== Protein changes in human MM.1S myeloma cells after 24 hours of the CDK6 degrader YKL-06-102 (1 to 231 of 463) ==

MM.1S multiple myeloma cells were treated with 1 µM YKL-06-102 or solvent for 24 hours. YKL-06-102 is a PROTAC that links a CDK4/6 inhibitor to a cereblon-binding immunomodulatory-drug moiety, so it tags CDK6 for proteasomal degradation while the cereblon-binding part can also direct degradation of the transcription factors Ikaros and Aiolos.

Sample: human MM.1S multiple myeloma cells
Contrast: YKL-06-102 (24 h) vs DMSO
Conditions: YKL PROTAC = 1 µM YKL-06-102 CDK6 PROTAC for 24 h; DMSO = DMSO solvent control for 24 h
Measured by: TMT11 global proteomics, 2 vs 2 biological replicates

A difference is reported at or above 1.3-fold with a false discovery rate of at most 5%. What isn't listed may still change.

Of 8031 proteins tested, 123 were higher and 340 lower in “YKL PROTAC” than in “DMSO”.

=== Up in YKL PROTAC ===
gene,protein_id,fold
NIPSNAP3A,Q9UFN0,3.4×
GOT2,P00505,3.3×
MTSS1,O43312,3×
SERPINH1,P50454,2.7×
TPBG,Q13641,2.7×
CORO1B,Q9BR76,2.6×
PPIC,P45877,2.6×
PTRHD1,Q6GMV3,2.2×
PCBD1,P61457,2.2×
MXD4,Q14582,2.2×
HBP1,O60381,2.1×
PPP1R9A,Q9ULJ8,1.9×
BBC3,Q9BXH1,1.9×
ST3GAL6,Q9Y274,1.9×
STAT4,Q14765,1.9×
STING1,Q86WV6,1.9×
BLNK,Q8WV28,1.9×
SERPINI1,Q99574,1.8×
MOXD1,Q6UVY6,1.8×
STAP2,Q9UGK3,1.8×
AASS,Q9UDR5,1.8×
FYTTD1,Q96QD9,1.8×
CALHM5,Q8N5C1,1.8×
RIGI,O95786,1.8×
CAPN6,Q9Y6Q1,1.7×
CHST15,Q7LFX5,1.7×
ZSCAN31,Q96LW9,1.7×
HLA-DMB,P28068,1.7×
CGN,Q9P2M7,1.7×
GSN,P06396,1.6×
PBXIP1,Q96AQ6,1.6×
DUSP5,Q16690,1.6×
MINDY1,Q8N5J2,1.6×
TP53INP1,Q96A56,1.6×
PTGR2,Q8N8N7,1.6×
CEMIP2,Q9UHN6,1.6×
ATP2B4,P23634,1.6×
SMOC1,Q9H4F8,1.6×
PPFIBP1,Q86W92,1.6×
TMT1A,Q9H8H3,1.6×
RASSF6,Q6ZTQ3,1.6×
DOCK4,Q8N1I0,1.6×
H1-10,Q92522,1.6×
CMBL,Q96DG6,1.6×
DAB2,P98082,1.6×
PLOD2,O00469,1.5×
SGSH,P51688,1.5×
CKMT1A,P12532,1.5×
PPM1K,Q8N3J5,1.5×
TXNRD2,Q9NNW7,1.5×
SH3BGRL2,Q9UJC5,1.5×
TCN2,P20062,1.5×
P2RX1,P51575,1.5×
ANXA1,P04083,1.5×
CD109,Q6YHK3,1.5×
LIX1L,Q8IVB5,1.5×
CTHRC1,Q96CG8,1.5×
IL4I1,Q96RQ9,1.5×
KLC4,Q9NSK0,1.5×
PEPD,P12955,1.5×
SH3BP5,O60239,1.5×
DTX3L,Q8TDB6,1.5×
LPP,Q93052,1.4×
STARD5,Q9NSY2,1.4×
SLFN5,Q08AF3,1.4×
GIPC1,O14908,1.4×
SERPINB10,P48595,1.4×
SHROOM3,Q8TF72,1.4×
DCAF6,Q58WW2,1.4×
RGL1,Q9NZL6,1.4×
CTSB,P07858,1.4×
MYO5C,Q9NQX4,1.4×
THTPA,Q9BU02,1.4×
TAX1BP3,O14907,1.4×
GAS6,Q14393,1.4×
ZER1,Q7Z7L7,1.4×
BMF,Q96LC9,1.4×
RBFOX2,O43251,1.4×
GRAP,Q13588,1.4×
AK1,P00568,1.4×
CTSZ,Q9UBR2,1.4×
SULT1A1/SULT1A2,P50225,1.4×
SPR,P35270,1.4×
PDCD4,Q53EL6,1.4×
REL,Q04864,1.4×
KYAT1,Q16773,1.4×
CLN5,O75503,1.4×
PBLD,P30039,1.4×
PARP8,Q8N3A8,1.4×
VCL,P18206,1.4×
SULF2,Q8IWU5,1.4×
APBA2,Q99767,1.4×
TOP1,P11387,1.4×
VSIR,Q9H7M9,1.4×
MECP2,P51608,1.4×
STAT2,P52630,1.4×
OAS1,P00973,1.4×
PARP14,Q460N5,1.3×
LGMN,Q99538,1.3×
STAT6,P42226,1.3×
WDTC1,Q8N5D0,1.3×
EHD3,Q9NZN3,1.3×
BORCS6,Q96GS4,1.3×
MMAA,Q8IVH4,1.3×
C11orf96,Q7Z7L8,1.3×
NCAM1,P13591,1.3×
APOL3,O95236,1.3×
TNS3,Q68CZ2,1.3×
SLC44A1,Q8WWI5,1.3×
ANXA4,P09525,1.3×
SIPA1L1,O43166,1.3×
CXXC4,Q9H2H0,1.3×
CD38,P28907,1.3×
APOBEC3G,Q9HC16,1.3×
PHPT1,Q9NRX4,1.3×

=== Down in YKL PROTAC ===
gene,accession,fold
RRM2,P31350,4.8×
IKZF1,Q13422,4.4×
DTL,Q9NZJ0,3.9×
WEE1,P30291,3.8×
PCLAF,Q15004,3.5×
ZFP91,Q96JP5,3.5×
IKZF3,Q9UKT9,3.4×
CDK6,Q00534,3.1×
TIPIN,Q9BVW5,3×
E2F2,Q14209,3×
ORC6,Q9Y5N6,2.9×
UBE2C,O00762,2.9×
UHRF1,Q96T88,2.8×
CLSPN,Q9HAW4,2.8×
E2F8,A0AVK6,2.7×
HELLS,Q9NRZ9,2.7×
UBE2T,Q9NPD8,2.6×
PTTG1,O95997,2.6×
DONSON,Q9NYP3,2.5×
ZNF367,Q7RTV3,2.5×
TK1,P04183,2.5×
RRM1,P23921,2.5×
KIF11,P52732,2.5×
TYMS,P04818,2.4×
ZWINT,O95229,2.4×
RAD51AP1,Q96B01,2.4×
SLBP,Q14493,2.4×
CHEK1,O14757,2.4×
MIS18A,Q9NYP9,2.4×
EXO1,Q9UQ84,2.4×
ESCO2,Q56NI9,2.4×
FAM111B,Q6SJ93,2.3×
CDC20,Q12834,2.3×
USP37,Q86T82,2.3×
AURKA,O14965,2.3×
CCNA2,P20248,2.3×
ANLN,Q9NQW6,2.3×
SHCBP1,Q8NEM2,2.3×
TACC3,Q9Y6A5,2.3×
CKS1B,P61024,2.2×
ECT2,Q9H8V3,2.2×
CENPF,P49454,2.2×
CHCHD10,Q8WYQ3,2.2×
CCND3,P30281,2.2×
CDCA5,Q96FF9,2.2×
TPX2,Q9ULW0,2.2×
CCNB1,P14635,2.2×
HMMR,O75330,2.2×
SIX1/SIX2,Q15475,2.2×
CCNB2,O95067,2.2×
KIFC1,Q9BW19,2.1×
AURKB,Q96GD4,2.1×
ATAD2,Q6PL18,2.1×
BUB1B,O60566,2.1×
CKAP2,Q8WWK9,2.1×
PLK1,P53350,2.1×
MELK,Q14680,2×
TTK,P33981,2×
WDR76,Q9H967,2×
ARHGAP19,Q14CB8,2×
PRC1,O43663,2×
ETS1,P14921,2×
DYNC2I2,Q96EX3,2×
ARHGAP11A,Q6P4F7,2×
RACGAP1,Q9H0H5,2×
SLC5A3,P53794,2×
BUB1,O43683,1.9×
CDCA7L,Q96GN5,1.9×
CENPM,Q9NSP4,1.9×
KIF23,Q02241,1.9×
GTSE1,Q9NYZ3,1.9×
CASP2,P42575,1.9×
KIF20B,Q96Q89,1.9×
C4orf46,Q504U0,1.9×
KIF2C,Q99661,1.9×
WWP1,Q9H0M0,1.9×
UNG,P13051,1.9×
MYBL2,P10244,1.9×
CDK4,P11802,1.9×
DTD1,Q8TEA8,1.9×
KIF18B,Q86Y91,1.9×
CKAP2L,Q8IYA6,1.9×
SKA1,Q96BD8,1.9×
BARD1,Q99728,1.8×
HSF2,Q03933,1.8×
DLGAP5,Q15398,1.8×
SKA2,Q8WVK7,1.8×
PIMREG,Q9BSJ6,1.8×
BRCA1,P38398,1.8×
KIF22,Q14807,1.8×
CCL3/CCL3L1,P10147,1.8×
TIMELESS,Q9UNS1,1.8×
KNL1,Q8NG31,1.8×
CUEDC2,Q9H467,1.8×
IVNS1ABP,Q9Y6Y0,1.8×
FAM110A,Q9BQ89,1.8×
TOP2A,P11388,1.8×
CENPE,Q02224,1.8×
SLC29A1,Q99808,1.8×
USP1,O94782,1.8×
DNA2,P51530,1.8×
FIRRM,Q9NSG2,1.8×
LRR1,Q96L50,1.8×
DBF4,Q9UBU7,1.8×
DHCR24,Q15392,1.8×
CDCA3,Q99618,1.8×
APEH,P13798,1.8×
KIF18A,Q8NI77,1.8×
RBBP8,Q99708,1.7×
DRAP1,Q14919,1.7×
E2F7,Q96AV8,1.7×
SPAG5,Q96R06,1.7×
SIVA1,O15304,1.7×
RMI1,Q9H9A7,1.7×
SPDL1,Q96EA4,1.7×
SKP2,Q13309,1.7×

CDK6 is strongly reduced together with IKZF1, IKZF3 and ZFP91, the cereblon neo-substrates also lost under immunomodulatory drugs, so the changes combine CDK6 loss with an IMiD-like effect. E2F-dependent replication and mitotic proteins (RRM1, RRM2, TYMS, E2F2, E2F8, CHEK1) fall as after CDK4/6 inhibition.